## Mytilus galloprovincialis AM593_07439 – Prefoldin 6 subunit [A0A3R5Q1M5]

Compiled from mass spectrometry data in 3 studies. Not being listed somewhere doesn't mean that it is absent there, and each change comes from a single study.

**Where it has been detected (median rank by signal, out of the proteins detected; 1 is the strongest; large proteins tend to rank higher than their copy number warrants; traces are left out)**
hemocytes; no. 590 of 1100 (1 study)
gill; no. 1300 of 3600 (1 study)
oocytes; no. 1400 of 2700 (1 study)